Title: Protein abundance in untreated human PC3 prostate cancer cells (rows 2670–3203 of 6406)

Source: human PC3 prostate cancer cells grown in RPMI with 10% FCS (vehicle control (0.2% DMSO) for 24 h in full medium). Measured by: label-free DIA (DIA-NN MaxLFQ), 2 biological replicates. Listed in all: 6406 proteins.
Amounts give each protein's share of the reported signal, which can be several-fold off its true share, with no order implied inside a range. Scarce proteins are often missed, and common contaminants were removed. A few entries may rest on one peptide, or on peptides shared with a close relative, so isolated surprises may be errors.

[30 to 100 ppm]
- AARS2 – Alanine--tRNA ligase, mitochondrial
- ACACA – Acetyl-CoA carboxylase 1
- ACAD9 – Complex I assembly factor ACAD9, mitochondrial
- ACAP2 – Arf-GAP with coiled-coil, ANK repeat and PH domain-containing protein 2
- ACSL1 – Long-chain-fatty-acid--CoA ligase 1
- ADAM10 – Disintegrin and metalloproteinase domain-containing protein 10
- ADAM17 – Disintegrin and metalloproteinase domain-containing protein 17
- ADI1 – Acireductone dioxygenase
- ALKBH5 – RNA demethylase ALKBH5
- ANKLE2 – Ankyrin repeat and LEM domain-containing protein 2
- ANKRD40 – Ankyrin repeat domain-containing protein 40
- ANP32A – Acidic leucine-rich nuclear phosphoprotein 32 family member A
- ANTKMT – Adenine nucleotide translocase lysine N-methyltransferase
- APPL2 – DCC-interacting protein 13-beta
- ARAF – Serine/threonine-protein kinase A-Raf
- ARFGEF1 – Brefeldin A-inhibited guanine nucleotide-exchange protein 1
- ARHGAP35 – Rho GTPase-activating protein 35
- ARHGEF2 – Rho guanine nucleotide exchange factor 2
- ASB9 – Ankyrin repeat and SOCS box protein 9
- ATP6V1G1 – V-type proton ATPase subunit G 1
- B3GAT3 – Galactosylgalactosylxylosylprotein 3-beta-glucuronosyltransferase 3
- BAG5 – BAG family molecular chaperone regulator 5
- BCAM – Basal cell adhesion molecule
- BCKDHA – 2-oxoisovalerate dehydrogenase subunit alpha, mitochondrial
- BICD2 – Protein bicaudal D homolog 2
- C1D – Nuclear nucleic acid-binding protein C1D
- C1orf174 – UPF0688 protein C1orf174
- C1QTNF3 – Complement C1q tumor necrosis factor-related protein 3
- C2CD2 – C2 domain-containing protein 2
- CBLL1 – E3 ubiquitin-protein ligase Hakai
- CCDC12 – Coiled-coil domain-containing protein 12
- CCDC88B – Coiled-coil domain-containing protein 88B
- CCS – Copper chaperone for superoxide dismutase
- CDC42BPB – Serine/threonine-protein kinase MRCK beta
- CDC42EP4 – Cdc42 effector protein 4
- CEP97 – Centrosomal protein of 97 kDa
- CFAP36 – Cilia- and flagella-associated protein 36
- CHMP4C – Charged multivesicular body protein 4c
- CHMP6 – Charged multivesicular body protein 6
- CHST14 – Carbohydrate sulfotransferase 14
- CMSS1 – Protein CMSS1
- CNOT4 – CCR4-NOT transcription complex subunit 4
- COG2 – Conserved oligomeric Golgi complex subunit 2
- COL3A1 – Collagen alpha-1(III) chain
- COMMD10 – COMM domain-containing protein 10
- COMMD7 – COMM domain-containing protein 7
- COMMD9 – COMM domain-containing protein 9
- COMP – Cartilage oligomeric matrix protein
- CPD – Carboxypeptidase D
- CPSF2 – Cleavage and polyadenylation specificity factor subunit 2
- CPT2 – Carnitine O-palmitoyltransferase 2, mitochondrial
- CSNK1D – Casein kinase I isoform delta
- CSRP2 – Cysteine and glycine-rich protein 2
- CTH – Cystathionine gamma-lyase
- CTHRC1 – Collagen triple helix repeat-containing protein 1
- CUEDC1 – CUE domain-containing protein 1
- CUL5 – Cullin-5
- CWC27 – Spliceosome-associated protein CWC27 homolog
- CXorf38 – Uncharacterized protein CXorf38
- DCAF7 – DDB1- and CUL4-associated factor 7
- DDX52 – Probable ATP-dependent RNA helicase DDX52
- DHX40 – Probable ATP-dependent RNA helicase DHX40
- DLG1 – Disks large homolog 1
- DLGAP4 – Disks large-associated protein 4
- DMAC2 – Distal membrane-arm assembly complex protein 2
- DMAP1 – DNA methyltransferase 1-associated protein 1
- DNA2 – DNA replication ATP-dependent helicase/nuclease DNA2
- DNAJB12 – DnaJ homolog subfamily B member 12
- DNAJC10 – DnaJ homolog subfamily C member 10
- DNAJC3 – DnaJ homolog subfamily C member 3
- DOCK7 – Dedicator of cytokinesis protein 7
- DPM3 – Dolichol-phosphate mannosyltransferase subunit 3
- DUS3L – tRNA-dihydrouridine(47) synthase [NAD(P)(+)]-like
- EBAG9 – Receptor-binding cancer antigen expressed on SiSo cells
- EDIL3 – EGF-like repeat and discoidin I-like domain-containing protein 3
- EIF3A – Eukaryotic translation initiation factor 3 subunit A
- EIF4EBP1 – Eukaryotic translation initiation factor 4E-binding protein 1
- EIF4G3 – Eukaryotic translation initiation factor 4 gamma 3
- ELP1 – Elongator complex protein 1
- ELP2 – Elongator complex protein 2
- EMG1 – Ribosomal RNA small subunit methyltransferase NEP1
- EMP3 – Epithelial membrane protein 3
- ENTPD6 – Ectonucleoside triphosphate diphosphohydrolase 6
- EPPK1 – Epiplakin
- EPS8 – Epidermal growth factor receptor kinase substrate 8
- ERAP1 – Endoplasmic reticulum aminopeptidase 1
- ERH – Enhancer of rudimentary homolog
- ERRFI1 – ERBB receptor feedback inhibitor 1
- EXOC1 – Exocyst complex component 1
- EXOC3 – Exocyst complex component 3
- EXOC6B – Exocyst complex component 6B
- EXOSC5 – Exosome complex component RRP46
- EYA3 – Protein phosphatase EYA3
- FAM114A1 – Protein NOXP20
- FAM3A – Protein FAM3A
- FAM91A1 – Protein FAM91A1
- FASTKD2 – FAST kinase domain-containing protein 2, mitochondrial
- FASTKD5 – FAST kinase domain-containing protein 5, mitochondrial
- FBLIM1 – Filamin-binding LIM protein 1
- FITM2 – Acyl-coenzyme A diphosphatase FITM2
- FKBP14 – Peptidyl-prolyl cis-trans isomerase FKBP14
- FKBP5 – Peptidyl-prolyl cis-trans isomerase FKBP5
- FNBP1L – Formin-binding protein 1-like
- FNDC3A – Fibronectin type-III domain-containing protein 3A
- FNTA – Protein farnesyltransferase/geranylgeranyltransferase type-1 subunit alpha
- FOXK2 – Forkhead box protein K2
- FSTL1 – Follistatin-related protein 1
- FTSJ1 – tRNA (cytidine(32)/guanosine(34)-2'-O)-methyltransferase
- FUT11 – GDP-fucose protein O-fucosyltransferase 4
- GABARAPL2 – Gamma-aminobutyric acid receptor-associated protein-like 2
- GABPA – GA-binding protein alpha chain
- GATB – Glutamyl-tRNA(Gln) amidotransferase subunit B, mitochondrial
- GBX2 – Homeobox protein GBX-2
- GEMIN6 – Gem-associated protein 6
- GGA3 – ADP-ribosylation factor-binding protein GGA3
- GID8 – Glucose-induced degradation protein 8 homolog
- GIGYF2 – GRB10-interacting GYF protein 2
- GINS3 – DNA replication complex GINS protein PSF3
- GIT1 – ARF GTPase-activating protein GIT1
- GLG1 – Golgi apparatus protein 1
- GLYR1 – Cytokine-like nuclear factor N-PAC
- GNA11 – Guanine nucleotide-binding protein subunit alpha-11
- GOLGA3 – Golgin subfamily A member 3
- GPRIN3 – G protein-regulated inducer of neurite outgrowth 3
- GTF2B – Transcription initiation factor IIB
- GTPBP1 – GTP-binding protein 1
- GUSB – Beta-glucuronidase
- H1-10 – Histone H1.10
- HABP4 – Intracellular hyaluronan-binding protein 4
- HACL1 – 2-hydroxyacyl-CoA lyase 1
- HAT1 – Histone acetyltransferase type B catalytic subunit
- HAUS6 – HAUS augmin-like complex subunit 6
- HAUS8 – HAUS augmin-like complex subunit 8
- HCLS1 – Hematopoietic lineage cell-specific protein
- HDAC6 – Protein deacetylase HDAC6
- HEATR1 – HEAT repeat-containing protein 1
- HEMK2 – Methyltransferase HEMK2
- HLA-B – HLA class I histocompatibility antigen, B alpha chain
- HMOX1 – Heme oxygenase 1
- ICAM1 – Intercellular adhesion molecule 1
- ICMT – Protein-S-isoprenylcysteine O-methyltransferase
- IK – Protein Red
- IKBKG – NF-kappa-B essential modulator
- INTS1 – Integrator complex subunit 1
- INTS13 – Integrator complex subunit 13
- IPO9 – Importin-9
- IRF2BP1 – Interferon regulatory factor 2-binding protein 1
- IRF2BP2 – Interferon regulatory factor 2-binding protein 2
- JAGN1 – Protein jagunal homolog 1
- KDM2A – Lysine-specific demethylase 2A
- KHDC4 – KH homology domain-containing protein 4
- KIAA1671 – Uncharacterized protein KIAA1671
- LBR – Delta(14)-sterol reductase LBR
- LCLAT1 – Lysocardiolipin acyltransferase 1
- LDHAL6A – L-lactate dehydrogenase A-like 6A
- LIMK1 – LIM domain kinase 1
- LNPEP – Leucyl-cystinyl aminopeptidase
- LRRC8E – Volume-regulated anion channel subunit LRRC8E
- MACF1 – Microtubule-actin cross-linking factor 1, isoforms 1/2/3/4/5
- MAGED1 – Melanoma-associated antigen D1
- MAIP1 – m-AAA protease-interacting protein 1, mitochondrial
- MANEAL – Glycoprotein endo-alpha-1,2-mannosidase-like protein
- MAP4K5 – Mitogen-activated protein kinase kinase kinase kinase 5
- MAPRE3 – Microtubule-associated protein RP/EB family member 3
- MAPT – Microtubule-associated protein tau
- MCAM – Cell surface glycoprotein MUC18
- METTL2B – tRNA N(3)-cytidine methyltransferase METTL2B
- MFN2 – Mitofusin-2
- MIS18A – Protein Mis18-alpha
- MISP – Mitotic interactor and substrate of PLK1
- MMP14 – Matrix metalloproteinase-14
- MOCS2 – Molybdopterin synthase catalytic subunit
- MRE11 – Double-strand break repair protein MRE11
- MRPL14 – Large ribosomal subunit protein uL14m
- MRPL19 – Large ribosomal subunit protein bL19m
- MRPL47 – Large ribosomal subunit protein uL29m
- MRPL9 – Large ribosomal subunit protein bL9m
- MT-ATP6 – ATP synthase F(0) complex subunit a
- MT-ND1 – NADH-ubiquinone oxidoreductase chain 1
- MTFR1 – Mitochondrial fission regulator 1
- MTPAP – Poly(A) RNA polymerase, mitochondrial
- MVD – Diphosphomevalonate decarboxylase
- NAA30 – N-alpha-acetyltransferase 30
- NCOA3 – Nuclear receptor coactivator 3
- NDUFA9 – NADH dehydrogenase [ubiquinone] 1 alpha subcomplex subunit 9, mitochondrial
- NDUFV3 – NADH dehydrogenase [ubiquinone] flavoprotein 3, mitochondrial
- NEBL – Nebulette
- NECTIN2 – Nectin-2
- NEDD4L – E3 ubiquitin-protein ligase NEDD4-like
- NEXN – Nexilin
- NGLY1 – Peptide-N(4)-(N-acetyl-beta-glucosaminyl)asparagine amidase
- NMD3 – 60S ribosomal export protein NMD3
- NME6 – Nucleoside diphosphate kinase 6
- NOC3L – Nucleolar complex protein 3 homolog
- NOL9 – Polynucleotide 5'-hydroxyl-kinase NOL9
- NOP9 – Nucleolar protein 9
- NOTCH2 – Neurogenic locus notch homolog protein 2
- NPC2 – NPC intracellular cholesterol transporter 2
- NSL1 – Kinetochore-associated protein NSL1 homolog
- NSMCE3 – Non-structural maintenance of chromosomes element 3 homolog
- NT5DC2 – 5'-nucleotidase domain-containing protein 2
- NUDT3 – Diphosphoinositol polyphosphate phosphohydrolase 1
- NUP54 – Nucleoporin p54
- NUP85 – Nuclear pore complex protein Nup85
- NXF1 – Nuclear RNA export factor 1
- OGFR – Opioid growth factor receptor
- ORC2 – Origin recognition complex subunit 2
- OSBPL10 – Oxysterol-binding protein-related protein 10
- OXCT1 – Succinyl-CoA:3-ketoacid coenzyme A transferase 1, mitochondrial
- PAAF1 – Proteasomal ATPase-associated factor 1
- PAIP2 – Polyadenylate-binding protein-interacting protein 2
- PAPOLA – Poly(A) polymerase alpha
- PARD6B – Partitioning defective 6 homolog beta
- PARN – Poly(A)-specific ribonuclease PARN
- PC – Pyruvate carboxylase, mitochondrial
- PDE6D – Retinal rod rhodopsin-sensitive cGMP 3',5'-cyclic phosphodiesterase subunit delta
- PEX11B – Peroxisomal membrane protein 11B
- PLK1 – Serine/threonine-protein kinase PLK1
- PM20D2 – Xaa-Arg dipeptidase
- POLA2 – DNA polymerase alpha subunit B
- POLD2 – DNA polymerase delta subunit 2
- POLDIP2 – Polymerase delta-interacting protein 2
- POLR1D – DNA-directed RNA polymerases I and III subunit RPAC2
- POLR1E – DNA-directed RNA polymerase I subunit RPA49
- POLR2H – DNA-directed RNA polymerases I, II, and III subunit RPABC3
- POLR3F – DNA-directed RNA polymerase III subunit RPC6
- POSTN – Periostin
- PPARD – Peroxisome proliferator-activated receptor delta
- PPIL3 – Peptidyl-prolyl cis-trans isomerase-like 3
- PPM1F – Protein phosphatase 1F
- PPP1R12C – Protein phosphatase 1 regulatory subunit 12C
- PPP1R14B – Protein phosphatase 1 regulatory subunit 14B
- PPP1R7 – Protein phosphatase 1 regulatory subunit 7
- PPP4C – Serine/threonine-protein phosphatase 4 catalytic subunit
- PPP4R2 – Serine/threonine-protein phosphatase 4 regulatory subunit 2
- PPP5C – Serine/threonine-protein phosphatase 5
- PRIM1 – DNA primase small subunit
- PRPSAP1 – Phosphoribosyl pyrophosphate synthase-associated protein 1
- PRR11 – Proline-rich protein 11
- PSMB8 – Proteasome subunit beta type-8
- PTCD3 – Small ribosomal subunit protein mS39
- PTDSS2 – Phosphatidylserine synthase 2
- PTK7 – Inactive tyrosine-protein kinase 7
- PTMA – Prothymosin alpha
- PTPN12 – Tyrosine-protein phosphatase non-receptor type 12
- PWP1 – Periodic tryptophan protein 1 homolog
- PWP2 – Periodic tryptophan protein 2 homolog
- QTRT2 – Queuine tRNA-ribosyltransferase accessory subunit 2
- RAB27B – Ras-related protein Rab-27B
- RAB3GAP1 – Rab3 GTPase-activating protein catalytic subunit
- RAB4A – Ras-related protein Rab-4A
- RAB5A – Ras-related protein Rab-5A
- RANBP9 – Ran-binding protein 9
- RAP2C – Ras-related protein Rap-2c
- RBM25 – RNA-binding protein 25
- RGS10 – Regulator of G-protein signaling 10
- RILPL1 – RILP-like protein 1
- RING1 – E3 ubiquitin-protein ligase RING1
- RNF185 – E3 ubiquitin-protein ligase RNF185
- RNF213 – E3 ubiquitin-protein ligase RNF213
- RNF25 – E3 ubiquitin-protein ligase RNF25
- RO60 – RNA-binding protein RO60
- RPIA – Ribose-5-phosphate isomerase
- RPL36A – Large ribosomal subunit protein eL42
- RRAS2 – Ras-related protein R-Ras2
- RRM2B – Ribonucleoside-diphosphate reductase subunit M2 B
- RUNX1 – Runt-related transcription factor 1
- S100A11 – Protein S100-A11
- S100P – Protein S100-P
- SAFB – Scaffold attachment factor B1
- SARS2 – Serine--tRNA ligase, mitochondrial
- SART1 – U4/U6.U5 tri-snRNP-associated protein 1
- SCAMP1 – Secretory carrier-associated membrane protein 1
- SCFD2 – Sec1 family domain-containing protein 2
- SDF2 – Stromal cell-derived factor 2
- SEC11C – Signal peptidase complex catalytic subunit SEC11C
- SEC24A – Protein transport protein Sec24A
- SEC24D – Protein transport protein Sec24D
- SEPTIN8 – Septin-8
- SH3GLB2 – Endophilin-B2
- SHPK – Sedoheptulokinase
- SLC25A10 – Mitochondrial dicarboxylate carrier
- SLC25A12 – Electrogenic aspartate/glutamate antiporter SLC25A12, mitochondrial
- SLC27A4 – Long-chain fatty acid transport protein 4
- SLK – STE20-like serine/threonine-protein kinase
- SMAD2 – Mothers against decapentaplegic homolog 2
- SMARCA1 – SWI/SNF-related matrix-associated actin-dependent regulator of chromatin subfamily A member 1
- SMC2 – Structural maintenance of chromosomes protein 2
- SMC4 – Structural maintenance of chromosomes protein 4
- SMN1 – Survival motor neuron protein
- SMPD4 – Sphingomyelin phosphodiesterase 4
- SNF8 – Vacuolar-sorting protein SNF8
- SNX9 – Sorting nexin-9
- SON – Protein SON
- SP100 – Nuclear autoantigen Sp-100
- SPATS2 – Spermatogenesis-associated serine-rich protein 2
- SRSF10 – Serine/arginine-rich splicing factor 10
- SRXN1 – Sulfiredoxin-1
- STAG2 – Cohesin subunit SA-2
- STK4 – Serine/threonine-protein kinase 4
- STRN – Striatin
- STT3B – Dolichyl-diphosphooligosaccharide--protein glycosyltransferase subunit STT3B
- STX17 – Syntaxin-17
- STX1A – Syntaxin-1A
- STXBP1 – Syntaxin-binding protein 1
- SUGP2 – SURP and G-patch domain-containing protein 2
- TACC3 – Transforming acidic coiled-coil-containing protein 3
- TBCD – Tubulin-specific chaperone D
- TGFB1I1 – Transforming growth factor beta-1-induced transcript 1 protein
- THUMPD3 – tRNA (guanine(6)-N(2))-methyltransferase THUMP3
- TIMM22 – Mitochondrial import inner membrane translocase subunit Tim22
- TIMP1 – Metalloproteinase inhibitor 1
- TKFC – Triokinase/FMN cyclase
- TMEM179B – Transmembrane protein 179B
- TMEM201 – Transmembrane protein 201
- TMEM38B – Trimeric intracellular cation channel type B
- TMEM41B – Transmembrane protein 41B
- TOM1L2 – TOM1-like protein 2
- TOP2B – DNA topoisomerase 2-beta
- TOPAZ1 – Protein TOPAZ1
- TOR1AIP2 – Torsin-1A-interacting protein 2
- TPBG – Trophoblast glycoprotein
- TRADD – Tumor necrosis factor receptor type 1-associated DEATH domain protein
- TRIP12 – E3 ubiquitin-protein ligase TRIP12
- TRIP13 – Pachytene checkpoint protein 2 homolog
- TRNT1 – CCA tRNA nucleotidyltransferase 1, mitochondrial
- TSC22D1 – TSC22 domain family protein 1
- TSR1 – Pre-rRNA-processing protein TSR1 homolog
- TST – Thiosulfate sulfurtransferase
- TTLL12 – Tubulin--tyrosine ligase-like protein 12
- TXLNG – Gamma-taxilin
- UBE4A – Ubiquitin conjugation factor E4 A
- UBL7 – Ubiquitin-like protein 7
- UBTD2 – Ubiquitin domain-containing protein 2
- USP47 – Ubiquitin carboxyl-terminal hydrolase 47
- VPS13A – Intermembrane lipid transfer protein VPS13A
- WASHC4 – WASH complex subunit 4
- WTAP – Pre-mRNA-splicing regulator WTAP
- YTHDF1 – YTH domain-containing family protein 1
- YY1 – Transcriptional repressor protein YY1
- ZBTB10 – Zinc finger and BTB domain-containing protein 10
- ZC3H11A – Zinc finger CCCH domain-containing protein 11A
- ZDHHC5 – Palmitoyltransferase ZDHHC5
- ZNF281 – Zinc finger protein 281
- ZNF503 – Zinc finger protein 503
- ZNHIT2 – Zinc finger HIT domain-containing protein 2

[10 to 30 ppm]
- AARSD1 – Alanyl-tRNA editing protein Aarsd1
- ABRAXAS2 – BRISC complex subunit Abraxas 2
- ACAA2 – 3-ketoacyl-CoA thiolase, mitochondrial
- AHCTF1 – Protein ELYS
- AKT2 – RAC-beta serine/threonine-protein kinase
- ALDH1A1 – Aldehyde dehydrogenase 1A1
- ANAPC7 – Anaphase-promoting complex subunit 7
- ANK3 – Ankyrin-3
- ANP32B – Acidic leucine-rich nuclear phosphoprotein 32 family member B
- APPL1 – DCC-interacting protein 13-alpha
- ARHGAP17 – Rho GTPase-activating protein 17
- ARHGAP18 – Rho GTPase-activating protein 18
- ARMT1 – Damage-control phosphatase ARMT1
- ARVCF – Splicing regulator ARVCF
- ATN1 – Atrophin-1
- B4GAT1 – Beta-1,4-glucuronyltransferase 1
- BABAM2 – BRISC and BRCA1-A complex member 2
- BAD – Bcl2-associated agonist of cell death
- BCAT2 – Branched-chain-amino-acid aminotransferase, mitochondrial
- BCL2L12 – Bcl-2-like protein 12
- BIRC2 – Baculoviral IAP repeat-containing protein 2
- CAMK1 – Calcium/calmodulin-dependent protein kinase type 1
- CAMLG – Guided entry of tail-anchored proteins factor CAMLG
- CARD19 – Caspase recruitment domain-containing protein 19
- CARS2 – Probable cysteine--tRNA ligase, mitochondrial
- CCDC124 – Coiled-coil domain-containing protein 124
- CCDC59 – Thyroid transcription factor 1-associated protein 26
- CD59 – CD59 glycoprotein
- CDC123 – Translation initiation factor eIF2 assembly protein
- CDC42EP1 – Cdc42 effector protein 1
- CDK2 – Cyclin-dependent kinase 2
- CDKAL1 – Threonylcarbamoyladenosine tRNA methylthiotransferase
- CGN – Cingulin
- CHAF1B – Chromatin assembly factor 1 subunit B
- CHML – Rab proteins geranylgeranyltransferase component A 2
- CLP1 – Polyribonucleotide 5'-hydroxyl-kinase Clp1
- CNOT10 – CCR4-NOT transcription complex subunit 10
- COMMD2 – COMM domain-containing protein 2
- CPSF3 – Cleavage and polyadenylation specificity factor subunit 3
- CRNKL1 – Crooked neck-like protein 1
- CTTNBP2NL – CTTNBP2 N-terminal-like protein
- CUX1 – Homeobox protein cut-like 1
- DCTN4 – Dynactin subunit 4
- DERPC – Decreased expression in renal and prostate cancer protein
- DGKA – Diacylglycerol kinase alpha
- DHX16 – Pre-mRNA-splicing factor ATP-dependent RNA helicase DHX16
- DHX29 – ATP-dependent RNA helicase DHX29
- DIP2B – Disco-interacting protein 2 homolog B
- DNAJC2 – DnaJ homolog subfamily C member 2
- EHHADH – Peroxisomal bifunctional enzyme
- EIF4E2 – Eukaryotic translation initiation factor 4E type 2
- EML2 – Echinoderm microtubule-associated protein-like 2
- ETS1 – Protein C-ets-1
- EXOC2 – Exocyst complex component 2
- EXOSC1 – Exosome complex component CSL4
- EXOSC9 – Exosome complex component RRP45
- FBN2 – Fibrillin-2
- FHL2 – Four and a half LIM domains protein 2
- FLAD1 – FAD synthase
- FRG1 – Protein FRG1
- GALM – Galactose mutarotase
- GBF1 – Golgi-specific brefeldin A-resistance guanine nucleotide exchange factor 1
- GLT8D1 – Glycosyltransferase 8 domain-containing protein 1
- GNPDA2 – Glucosamine-6-phosphate deaminase 2
- GYS1 – Glycogen [starch] synthase, muscle
- HACD2 – Very-long-chain (3R)-3-hydroxyacyl-CoA dehydratase 2
- HDAC7 – Histone deacetylase 7
- HRAS – GTPase HRas
- HSCB – Iron-sulfur cluster co-chaperone protein HscB
- HTRA1 – Serine protease HTRA1
- HYPK – Huntingtin-interacting protein K
- IFT25 – Intraflagellar transport protein 25 homolog
- IGFBP2 – Insulin-like growth factor-binding protein 2
- ILVBL – 2-hydroxyacyl-CoA lyase 2
- IMPA2 – Inositol monophosphatase 2
- IQGAP3 – Ras GTPase-activating-like protein IQGAP3
- ISCU – Iron-sulfur cluster assembly enzyme ISCU
- ISYNA1 – Inositol-3-phosphate synthase 1
- ITPK1 – Inositol-tetrakisphosphate 1-kinase
- KCT2 – Keratinocyte-associated transmembrane protein 2
- KDM1A – Lysine-specific histone demethylase 1A
- KIF2C – Kinesin-like protein KIF2C
- LGALS7 – Galectin-7
- LRATD2 – Protein LRATD2
- LRWD1 – Leucine-rich repeat and WD repeat-containing protein 1
- MAP2K4 – Dual specificity mitogen-activated protein kinase kinase 4
- MARCHF5 – E3 ubiquitin-protein ligase MARCHF5
- MCMBP – Mini-chromosome maintenance complex-binding protein
- MED8 – Mediator of RNA polymerase II transcription subunit 8
- MIA3 – Transport and Golgi organization protein 1 homolog
- MICALL2 – MICAL-like protein 2
- MNAT1 – CDK-activating kinase assembly factor MAT1
- MRGBP – MRG/MORF4L-binding protein
- MRPL24 – Large ribosomal subunit protein uL24m
- MRPL27 – Large ribosomal subunit protein bL27m
- MRPL41 – Large ribosomal subunit protein mL41
- MRPL45 – Large ribosomal subunit protein mL45
- MRPS10 – Small ribosomal subunit protein uS10m
- MRTFB – Myocardin-related transcription factor B
- MVK – Mevalonate kinase
- NAA35 – N-alpha-acetyltransferase 35, NatC auxiliary subunit
- NDUFA11 – NADH dehydrogenase [ubiquinone] 1 alpha subcomplex subunit 11
- NDUFA12 – NADH dehydrogenase [ubiquinone] 1 alpha subcomplex subunit 12
- NDUFB8 – NADH dehydrogenase [ubiquinone] 1 beta subcomplex subunit 8, mitochondrial
- NEK5 – Serine/threonine-protein kinase Nek5
- NFATC2IP – NFATC2-interacting protein
- NFIB – Nuclear factor 1 B-type
- NFIX – Nuclear factor 1 X-type
- NGEF – Ephexin-1
- NLN – Neurolysin, mitochondrial
- NOVA1 – RNA-binding protein Nova-1
- NUBP2 – Cytosolic Fe-S cluster assembly factor NUBP2
- NUP43 – Nucleoporin Nup43
- ODC1 – Ornithine decarboxylase
- OSBPL9 – Oxysterol-binding protein-related protein 9
- PAK4 – Serine/threonine-protein kinase PAK 4
- PAM – Peptidyl-glycine alpha-amidating monooxygenase
- PIK3C2A – Phosphatidylinositol 4-phosphate 3-kinase C2 domain-containing subunit alpha
- PLCB3 – 1-phosphatidylinositol 4,5-bisphosphate phosphodiesterase beta-3
- PLIN4 – Perilipin-4
- POLR3A – DNA-directed RNA polymerase III subunit RPC1
- PPP1R12A – Protein phosphatase 1 regulatory subunit 12A
- PPP3CB – Serine/threonine-protein phosphatase 2B catalytic subunit beta isoform
- PPP4R3B – Serine/threonine-protein phosphatase 4 regulatory subunit 3B
- PPP6C – Serine/threonine-protein phosphatase 6 catalytic subunit
- PPP6R3 – Serine/threonine-protein phosphatase 6 regulatory subunit 3
- PRIM2 – DNA primase large subunit
- PRORP – Mitochondrial ribonuclease P catalytic subunit
- PSIP1 – PC4 and SFRS1-interacting protein
- PSMG3 – Proteasome assembly chaperone 3
- PYCARD – Apoptosis-associated speck-like protein containing a CARD
- RAB43 – Ras-related protein Rab-43
- RBM42 – RNA-binding protein 42
- RIOX1 – Ribosomal oxygenase 1
- RNF169 – E3 ubiquitin-protein ligase RNF169
- RPS6KB1 – Ribosomal protein S6 kinase beta-1
- SAMD4A – Protein Smaug homolog 1
- SCAMP2 – Secretory carrier-associated membrane protein 2
- SCD – Stearoyl-CoA desaturase
- SETD7 – Histone-lysine N-methyltransferase SETD7
- SH3BP5L – SH3 domain-binding protein 5-like
- SHOC2 – Leucine-rich repeat protein SHOC-2
- SIN3A – Paired amphipathic helix protein Sin3a
- SKIC2 – Superkiller complex protein 2
- SLC25A32 – Solute carrier family 25 member 32
- SLC25A4 – ADP/ATP translocase 1
- SMARCD1 – SWI/SNF-related matrix-associated actin-dependent regulator of chromatin subfamily D member 1
- SMC3 – Structural maintenance of chromosomes protein 3
- SNUPN – Snurportin-1
- SNX17 – Sorting nexin-17
- SORBS3 – Vinexin
- STAT2 – Signal transducer and activator of transcription 2
- STRN4 – Striatin-4
- SUPT4H1 – Transcription elongation factor SPT4
- SYS1 – Protein SYS1 homolog
- TAB1 – TGF-beta-activated kinase 1 and MAP3K7-binding protein 1
- TBC1D13 – TBC1 domain family member 13
- TBCE – Tubulin-specific chaperone E
- TEAD1 – Transcriptional enhancer factor TEF-1
- TFAP2A – Transcription factor AP-2-alpha
- THBS1 – Thrombospondin-1
- TM9SF2 – Transmembrane 9 superfamily member 2
- TM9SF3 – Transmembrane 9 superfamily member 3
- TMA16 – Translation machinery-associated protein 16
- TOR1B – Torsin-1B
- TRAPPC2/TRAPPC2B – Trafficking protein particle complex subunit 2
- TRMT61A – tRNA (adenine(58)-N(1))-methyltransferase catalytic subunit TRMT61A
- TSEN34 – tRNA-splicing endonuclease subunit Sen34
- UBA5 – Ubiquitin-like modifier-activating enzyme 5
- UBE4B – Ubiquitin conjugation factor E4 B
- UBP1 – Upstream-binding protein 1
- UBXN7 – UBX domain-containing protein 7
- UPP1 – Uridine phosphorylase 1
- UQCC1 – Ubiquinol-cytochrome c reductase complex assembly factor 1
- UTP4 – U3 small nucleolar RNA-associated protein 4 homolog
- VASN – Vasorin
- VKORC1 – Vitamin K epoxide reductase complex subunit 1
- VPS16 – Vacuolar protein sorting-associated protein 16 homolog
- VPS28 – Vacuolar protein sorting-associated protein 28 homolog
- VPS52 – Vacuolar protein sorting-associated protein 52 homolog
- VRK2 – Serine/threonine-protein kinase VRK2
- WASHC5 – WASH complex subunit 5
- WDR11 – WD repeat-containing protein 11
- WDR4 – tRNA (guanine-N(7)-)-methyltransferase non-catalytic subunit WDR4
- WNK1 – Serine/threonine-protein kinase WNK1
- ZBTB48 – Zinc finger and BTB domain-containing protein 48
- ZNF787 – Zinc finger protein 787
- ZNG1A – Zinc-regulated GTPase metalloprotein activator 1A